## TPM_phosphatase domain-containing protein (LOC100813027) in Glycine max

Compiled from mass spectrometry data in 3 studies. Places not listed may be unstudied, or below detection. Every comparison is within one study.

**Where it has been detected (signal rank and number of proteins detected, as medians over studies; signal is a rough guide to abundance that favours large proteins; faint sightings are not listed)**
* leaf; #310 of 1400 (2 studies, 260 to 370)
* leaf (Glycine max with Tetranychus urticae); #340 of 840 (1 study)
* root; #2800 of 5500 (1 study)